## Protein abundance in human HEK293 cells [1-238 of 2859]

HEK293 is a widely used human embryonic kidney-derived cell line transformed with adenovirus DNA. It is a common host for protein expression and has some neuronal-like features. Here whole cells were lysed in urea, digested with trypsin and measured by data-independent acquisition mass spectrometry.

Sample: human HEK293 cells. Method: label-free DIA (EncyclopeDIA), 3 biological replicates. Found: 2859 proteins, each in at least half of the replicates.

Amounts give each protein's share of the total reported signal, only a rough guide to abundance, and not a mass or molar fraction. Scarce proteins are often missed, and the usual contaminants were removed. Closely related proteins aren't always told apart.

{"gene": "HSPA1A", "accession": "P0DMV8", "abundance (%)": 2.5}
{"gene": "H4C1", "accession": "P62805", "abundance (%)": 2.2}
{"gene": "ACTB", "accession": "P60709", "abundance (%)": 1.6}
{"gene": "EEF2", "accession": "P13639", "abundance (%)": 1.4}
{"gene": "GAPDH", "accession": "P04406", "abundance (%)": 1.3}
{"gene": "VIM", "accession": "P08670", "abundance (%)": 1.2}
{"gene": "HSP90AA1", "accession": "P07900", "abundance (%)": 1.1}
{"gene": "FLNA", "accession": "P21333", "abundance (%)": 0.95}
{"gene": "ENO1", "accession": "P06733", "abundance (%)": 0.91}
{"gene": "FASN", "accession": "P49327", "abundance (%)": 0.79}
{"gene": "EEF1A1", "accession": "P68104", "abundance (%)": 0.73}
{"gene": "PKM", "accession": "P14618", "abundance (%)": 0.71}
{"gene": "HSPD1", "accession": "P10809", "abundance (%)": 0.69}
{"gene": "TUBB4A", "accession": "P04350", "abundance (%)": 0.68}
{"gene": "TUBB", "accession": "P07437", "abundance (%)": 0.65}
{"gene": "ATP5F1B", "accession": "P06576", "abundance (%)": 0.64}
{"gene": "HSP90AB1", "accession": "P08238", "abundance (%)": 0.62}
{"gene": "TUBA1B", "accession": "P68363", "abundance (%)": 0.59}
{"gene": "HNRNPU", "accession": "Q00839", "abundance (%)": 0.58}
{"gene": "ATP5F1A", "accession": "P25705", "abundance (%)": 0.57}
{"gene": "HSPA8", "accession": "P11142", "abundance (%)": 0.57}
{"gene": "MDH2", "accession": "P40926", "abundance (%)": 0.57}
{"gene": "TPI1", "accession": "P60174", "abundance (%)": 0.54}
{"gene": "EIF4A1", "accession": "P60842", "abundance (%)": 0.45}
{"gene": "CCT8", "accession": "P50990", "abundance (%)": 0.45}
{"gene": "UBA1", "accession": "P22314", "abundance (%)": 0.44}
{"gene": "HNRNPA2B1", "accession": "P22626", "abundance (%)": 0.42}
{"gene": "VCP", "accession": "P55072", "abundance (%)": 0.4}
{"gene": "PARP1", "accession": "P09874", "abundance (%)": 0.4}
{"gene": "CLTC", "accession": "Q00610", "abundance (%)": 0.4}
{"gene": "PFN1", "accession": "P07737", "abundance (%)": 0.4}
{"gene": "HNRNPK", "accession": "P61978", "abundance (%)": 0.39}
{"gene": "ACTN4", "accession": "O43707", "abundance (%)": 0.38}
{"gene": "H2AC4", "accession": "P04908", "abundance (%)": 0.38}
{"gene": "DHX9", "accession": "Q08211", "abundance (%)": 0.36}
{"gene": "HSPA9", "accession": "P38646", "abundance (%)": 0.36}
{"gene": "H2BC12", "accession": "O60814", "abundance (%)": 0.35}
{"gene": "CCT2", "accession": "P78371", "abundance (%)": 0.34}
{"gene": "HNRNPM", "accession": "P52272", "abundance (%)": 0.34}
{"gene": "HSP90B1", "accession": "P14625", "abundance (%)": 0.33}
{"gene": "RPS3", "accession": "P23396", "abundance (%)": 0.33}
{"gene": "HSPA5", "accession": "P11021", "abundance (%)": 0.32}
{"gene": "RPSA2", "accession": "A0A8I5KQE6", "abundance (%)": 0.32}
{"gene": "DDX5", "accession": "P17844", "abundance (%)": 0.32}
{"gene": "HNRNPA1", "accession": "P09651", "abundance (%)": 0.31}
{"gene": "RACK1", "accession": "P63244", "abundance (%)": 0.31}
{"gene": "KHSRP", "accession": "Q92945", "abundance (%)": 0.3}
{"gene": "CKB", "accession": "P12277", "abundance (%)": 0.3}
{"gene": "NME1", "accession": "P15531", "abundance (%)": 0.29}
{"gene": "NCL", "accession": "P19338", "abundance (%)": 0.29}
{"gene": "ACTA2", "accession": "P62736", "abundance (%)": 0.29}
{"gene": "PPIA", "accession": "P62937", "abundance (%)": 0.29}
{"gene": "LDHB", "accession": "P07195", "abundance (%)": 0.28}
{"gene": "CALR", "accession": "P27797", "abundance (%)": 0.28}
{"gene": "YWHAE", "accession": "P62258", "abundance (%)": 0.28}
{"gene": "CCT3", "accession": "P49368", "abundance (%)": 0.28}
{"gene": "RPLP0", "accession": "P05388", "abundance (%)": 0.27}
{"gene": "TAGLN2", "accession": "P37802", "abundance (%)": 0.27}
{"gene": "YWHAZ", "accession": "P63104", "abundance (%)": 0.26}
{"gene": "ALDOA", "accession": "P04075", "abundance (%)": 0.26}
{"gene": "SRSF1", "accession": "Q07955", "abundance (%)": 0.26}
{"gene": "HNRNPA1L3", "accession": "A0A2R8Y4L2", "abundance (%)": 0.26}
{"gene": "RAN", "accession": "P62826", "abundance (%)": 0.26}
{"gene": "DDX3X", "accession": "O00571", "abundance (%)": 0.26}
{"gene": "HSPA13", "accession": "P48723", "abundance (%)": 0.25}
{"gene": "SRSF3", "accession": "P84103", "abundance (%)": 0.25}
{"gene": "MYH9", "accession": "P35579", "abundance (%)": 0.25}
{"gene": "EEF1G", "accession": "P26641", "abundance (%)": 0.24}
{"gene": "CCT4", "accession": "P50991", "abundance (%)": 0.24}
{"gene": "PHB1", "accession": "P35232", "abundance (%)": 0.24}
{"gene": "HNRNPD", "accession": "Q14103", "abundance (%)": 0.24}
{"gene": "TCP1", "accession": "P17987", "abundance (%)": 0.24}
{"gene": "PRDX2", "accession": "P32119", "abundance (%)": 0.24}
{"gene": "SFPQ", "accession": "P23246", "abundance (%)": 0.23}
{"gene": "ACLY", "accession": "P53396", "abundance (%)": 0.23}
{"gene": "XRCC5", "accession": "P13010", "abundance (%)": 0.23}
{"gene": "PTBP1", "accession": "P26599", "abundance (%)": 0.23}
{"gene": "RPS8", "accession": "P62241", "abundance (%)": 0.23}
{"gene": "DDX39A", "accession": "O00148", "abundance (%)": 0.22}
{"gene": "HNRNPR", "accession": "O43390", "abundance (%)": 0.22}
{"gene": "PHB2", "accession": "Q99623", "abundance (%)": 0.22}
{"gene": "TKT", "accession": "P29401", "abundance (%)": 0.21}
{"gene": "PDIA3", "accession": "P30101", "abundance (%)": 0.21}
{"gene": "RPL4", "accession": "P36578", "abundance (%)": 0.21}
{"gene": "RPL18", "accession": "Q07020", "abundance (%)": 0.21}
{"gene": "EIF4A3", "accession": "P38919", "abundance (%)": 0.21}
{"gene": "PDIA6", "accession": "Q15084", "abundance (%)": 0.21}
{"gene": "HNRNPH1", "accession": "P31943", "abundance (%)": 0.21}
{"gene": "FKBP4", "accession": "Q02790", "abundance (%)": 0.21}
{"gene": "RPS7", "accession": "P62081", "abundance (%)": 0.2}
{"gene": "VDAC1", "accession": "P21796", "abundance (%)": 0.2}
{"gene": "XRCC6", "accession": "P12956", "abundance (%)": 0.2}
{"gene": "PCBP1", "accession": "Q15365", "abundance (%)": 0.2}
{"gene": "HSPE1", "accession": "P61604", "abundance (%)": 0.2}
{"gene": "CCT7", "accession": "Q99832", "abundance (%)": 0.2}
{"gene": "GPI", "accession": "P06744", "abundance (%)": 0.2}
{"gene": "KPNB1", "accession": "Q14974", "abundance (%)": 0.2}
{"gene": "MDH1", "accession": "P40925", "abundance (%)": 0.2}
{"gene": "PGK1", "accession": "P00558", "abundance (%)": 0.2}
{"gene": "DYNC1H1", "accession": "Q14204", "abundance (%)": 0.19}
{"gene": "PRDX6", "accession": "P30041", "abundance (%)": 0.19}
{"gene": "PRKDC", "accession": "P78527", "abundance (%)": 0.19}
{"gene": "RPLP2", "accession": "P05387", "abundance (%)": 0.19}
{"gene": "H1-4", "accession": "P10412", "abundance (%)": 0.19}
{"gene": "RPL7", "accession": "P18124", "abundance (%)": 0.19}
{"gene": "SHMT2", "accession": "P34897", "abundance (%)": 0.19}
{"gene": "PCBP3", "accession": "P57721", "abundance (%)": 0.18}
{"gene": "ATP1A1", "accession": "P05023", "abundance (%)": 0.18}
{"gene": "TUFM", "accession": "P49411", "abundance (%)": 0.18}
{"gene": "NONO", "accession": "Q15233", "abundance (%)": 0.18}
{"gene": "ILF3", "accession": "Q12906", "abundance (%)": 0.18}
{"gene": "RPL7A", "accession": "P62424", "abundance (%)": 0.17}
{"gene": "PDIA4", "accession": "P13667", "abundance (%)": 0.17}
{"gene": "DDX17", "accession": "Q92841", "abundance (%)": 0.17}
{"gene": "P4HB", "accession": "P07237", "abundance (%)": 0.17}
{"gene": "SNRNP200", "accession": "O75643", "abundance (%)": 0.17}
{"gene": "KRT8", "accession": "P05787", "abundance (%)": 0.17}
{"gene": "CCT5", "accession": "P48643", "abundance (%)": 0.17}
{"gene": "PABPC1", "accession": "P11940", "abundance (%)": 0.17}
{"gene": "RPS14", "accession": "P62263", "abundance (%)": 0.17}
{"gene": "EIF5A", "accession": "P63241", "abundance (%)": 0.17}
{"gene": "PHGDH", "accession": "O43175", "abundance (%)": 0.17}
{"gene": "MATR3", "accession": "P43243", "abundance (%)": 0.16}
{"gene": "HNRNPL", "accession": "P14866", "abundance (%)": 0.16}
{"gene": "NME2P1", "accession": "O60361", "abundance (%)": 0.16}
{"gene": "LRPPRC", "accession": "P42704", "abundance (%)": 0.16}
{"gene": "KPNA2", "accession": "P52292", "abundance (%)": 0.16}
{"gene": "SND1", "accession": "Q7KZF4", "abundance (%)": 0.16}
{"gene": "OAT", "accession": "P04181", "abundance (%)": 0.16}
{"gene": "CCT6A", "accession": "P40227", "abundance (%)": 0.15}
{"gene": "YWHAQ", "accession": "P27348", "abundance (%)": 0.15}
{"gene": "SLC25A5", "accession": "P05141", "abundance (%)": 0.15}
{"gene": "CFL1", "accession": "P23528", "abundance (%)": 0.15}
{"gene": "MTHFD1", "accession": "P11586", "abundance (%)": 0.15}
{"gene": "TRIM28", "accession": "Q13263", "abundance (%)": 0.15}
{"gene": "PRDX3", "accession": "P30048", "abundance (%)": 0.15}
{"gene": "HSPA2", "accession": "P54652", "abundance (%)": 0.15}
{"gene": "EFTUD2", "accession": "Q15029", "abundance (%)": 0.14}
{"gene": "PGAM1", "accession": "P18669", "abundance (%)": 0.14}
{"gene": "VDAC2", "accession": "P45880", "abundance (%)": 0.14}
{"gene": "HNRNPA3", "accession": "P51991", "abundance (%)": 0.14}
{"gene": "RPS4X", "accession": "P62701", "abundance (%)": 0.14}
{"gene": "DDX21", "accession": "Q9NR30", "abundance (%)": 0.14}
{"gene": "RPL6", "accession": "Q02878", "abundance (%)": 0.14}
{"gene": "RPL14", "accession": "P50914", "abundance (%)": 0.14}
{"gene": "RPL22", "accession": "P35268", "abundance (%)": 0.14}
{"gene": "CAND1", "accession": "Q86VP6", "abundance (%)": 0.14}
{"gene": "RBMX", "accession": "P38159", "abundance (%)": 0.14}
{"gene": "PCBP2", "accession": "Q15366", "abundance (%)": 0.14}
{"gene": "GANAB", "accession": "Q14697", "abundance (%)": 0.14}
{"gene": "PPP2R1A", "accession": "P30153", "abundance (%)": 0.14}
{"gene": "RPS25", "accession": "P62851", "abundance (%)": 0.13}
{"gene": "ILF2", "accession": "Q12905", "abundance (%)": 0.13}
{"gene": "FLNB", "accession": "O75369", "abundance (%)": 0.13}
{"gene": "PGAM2", "accession": "P15259", "abundance (%)": 0.13}
{"gene": "LRRC59", "accession": "Q96AG4", "abundance (%)": 0.13}
{"gene": "RPS2", "accession": "P15880", "abundance (%)": 0.13}
{"gene": "ANXA5", "accession": "P08758", "abundance (%)": 0.13}
{"gene": "ANXA2P2", "accession": "A6NMY6", "abundance (%)": 0.12}
{"gene": "LMNB1", "accession": "P20700", "abundance (%)": 0.12}
{"gene": "SF3B3", "accession": "Q15393", "abundance (%)": 0.12}
{"gene": "BASP1", "accession": "P80723", "abundance (%)": 0.12}
{"gene": "IQGAP1", "accession": "P46940", "abundance (%)": 0.12}
{"gene": "HNRNPDL", "accession": "O14979", "abundance (%)": 0.12}
{"gene": "TARS1", "accession": "P26639", "abundance (%)": 0.12}
{"gene": "LMNA", "accession": "P02545", "abundance (%)": 0.12}
{"gene": "EIF3A", "accession": "Q14152", "abundance (%)": 0.12}
{"gene": "TXNDC5", "accession": "Q8NBS9", "abundance (%)": 0.12}
{"gene": "NPM1", "accession": "P06748", "abundance (%)": 0.12}
{"gene": "HSD17B4", "accession": "P51659", "abundance (%)": 0.12}
{"gene": "PRDX1", "accession": "Q06830", "abundance (%)": 0.12}
{"gene": "HNRNPCL2", "accession": "B2RXH8", "abundance (%)": 0.11}
{"gene": "RPL30", "accession": "P62888", "abundance (%)": 0.11}
{"gene": "GDI1", "accession": "P31150", "abundance (%)": 0.11}
{"gene": "STIP1", "accession": "P31948", "abundance (%)": 0.11}
{"gene": "RPS13", "accession": "P62277", "abundance (%)": 0.11}
{"gene": "DARS1", "accession": "P14868", "abundance (%)": 0.11}
{"gene": "GDI2", "accession": "P50395", "abundance (%)": 0.11}
{"gene": "CS", "accession": "O75390", "abundance (%)": 0.11}
{"gene": "SPTBN1", "accession": "Q01082", "abundance (%)": 0.11}
{"gene": "TPM3", "accession": "P06753", "abundance (%)": 0.11}
{"gene": "IGF2BP1", "accession": "Q9NZI8", "abundance (%)": 0.11}
{"gene": "ATP5PO", "accession": "P48047", "abundance (%)": 0.11}
{"gene": "MCM7", "accession": "P33993", "abundance (%)": 0.11}
{"gene": "TRAP1", "accession": "Q12931", "abundance (%)": 0.11}
{"gene": "PGD", "accession": "P52209", "abundance (%)": 0.11}
{"gene": "LCP1", "accession": "P13796", "abundance (%)": 0.1}
{"gene": "TLN1", "accession": "Q9Y490", "abundance (%)": 0.1}
{"gene": "CLIC1", "accession": "O00299", "abundance (%)": 0.1}
{"gene": "LDHA", "accession": "P00338", "abundance (%)": 0.1}
{"gene": "RPL5", "accession": "P46777", "abundance (%)": 0.1}
{"gene": "RPL27A", "accession": "P46776", "abundance (%)": 0.1}
{"gene": "ELAVL1", "accession": "Q15717", "abundance (%)": 0.1}
{"gene": "AHCY", "accession": "P23526", "abundance (%)": 0.1}
{"gene": "SYNCRIP", "accession": "O60506", "abundance (%)": 0.1}
{"gene": "PA2G4", "accession": "Q9UQ80", "abundance (%)": 0.099}
{"gene": "RPL13A", "accession": "P40429", "abundance (%)": 0.099}
{"gene": "EPRS1", "accession": "P07814", "abundance (%)": 0.098}
{"gene": "GART", "accession": "P22102", "abundance (%)": 0.098}
{"gene": "MACROH2A1", "accession": "O75367", "abundance (%)": 0.098}
{"gene": "HSPA4", "accession": "P34932", "abundance (%)": 0.097}
{"gene": "RPN1", "accession": "P04843", "abundance (%)": 0.097}
{"gene": "CSE1L", "accession": "P55060", "abundance (%)": 0.097}
{"gene": "RAB7A", "accession": "P51149", "abundance (%)": 0.097}
{"gene": "CLTCL1", "accession": "P53675", "abundance (%)": 0.096}
{"gene": "PLD3", "accession": "Q8IV08", "abundance (%)": 0.096}
{"gene": "KRT19", "accession": "P08727", "abundance (%)": 0.095}
{"gene": "ATIC", "accession": "P31939", "abundance (%)": 0.095}
{"gene": "MYH10", "accession": "P35580", "abundance (%)": 0.095}
{"gene": "RPL13", "accession": "P26373", "abundance (%)": 0.094}
{"gene": "EZR", "accession": "P15311", "abundance (%)": 0.094}
{"gene": "RPS24", "accession": "P62847", "abundance (%)": 0.094}
{"gene": "RPS11", "accession": "P62280", "abundance (%)": 0.093}
{"gene": "NAP1L1", "accession": "P55209", "abundance (%)": 0.093}
{"gene": "RPS3A", "accession": "P61247", "abundance (%)": 0.093}
{"gene": "RANBP1", "accession": "P43487", "abundance (%)": 0.093}
{"gene": "ALDH18A1", "accession": "P54886", "abundance (%)": 0.092}
{"gene": "RBM14", "accession": "Q96PK6", "abundance (%)": 0.092}
{"gene": "KRT18", "accession": "P05783", "abundance (%)": 0.091}
{"gene": "RPL29", "accession": "P47914", "abundance (%)": 0.091}
{"gene": "ST13", "accession": "P50502", "abundance (%)": 0.09}
{"gene": "RAB11A", "accession": "P62491", "abundance (%)": 0.09}
{"gene": "RUVBL2", "accession": "Q9Y230", "abundance (%)": 0.089}
{"gene": "HADHA", "accession": "P40939", "abundance (%)": 0.089}
{"gene": "MCM3", "accession": "P25205", "abundance (%)": 0.089}
{"gene": "RUVBL1", "accession": "Q9Y265", "abundance (%)": 0.089}
{"gene": "TMPO", "accession": "P42166", "abundance (%)": 0.088}
{"gene": "RPS6", "accession": "P62753", "abundance (%)": 0.088}
{"gene": "HSD17B10", "accession": "Q99714", "abundance (%)": 0.087}
{"gene": "CANX", "accession": "P27824", "abundance (%)": 0.087}
{"gene": "PRKCSH", "accession": "P14314", "abundance (%)": 0.086}
{"gene": "TOP2A", "accession": "P11388", "abundance (%)": 0.086}
{"gene": "IARS1", "accession": "P41252", "abundance (%)": 0.086}
{"gene": "GSTP1", "accession": "P09211", "abundance (%)": 0.085}
{"gene": "EIF3CL", "accession": "B5ME19", "abundance (%)": 0.085}
{"gene": "EEF1D", "accession": "P29692", "abundance (%)": 0.084}
{"gene": "VARS1", "accession": "P26640", "abundance (%)": 0.084}
{"gene": "PAICS", "accession": "P22234", "abundance (%)": 0.084}

The most abundant proteins are the usual workhorses of a cultured cell: actin, tubulins, heat shock chaperones, glycolytic enzymes such as GAPDH, enolase and pyruvate kinase, translation elongation factors and histones. Vimentin ranks high, in line with the mesenchymal-like character of HEK293.